Title: 60S ribosomal protein L14 (RL14) in Salmo salar

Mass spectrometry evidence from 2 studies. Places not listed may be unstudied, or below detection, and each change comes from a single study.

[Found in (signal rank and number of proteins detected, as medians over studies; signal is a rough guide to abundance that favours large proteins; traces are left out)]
• skin mucus | rank 180 of 860 (1 study)
• pituitary gland | rank 580 of 9400 (1 study)
• telencephalon | rank 1400 of 9700 (1 study)
• optic tectum | rank 3100 of 9400 (1 study)
• medulla oblongata | rank 3600 of 9100 (1 study)
• cerebellum | rank 4100 of 9300 (1 study)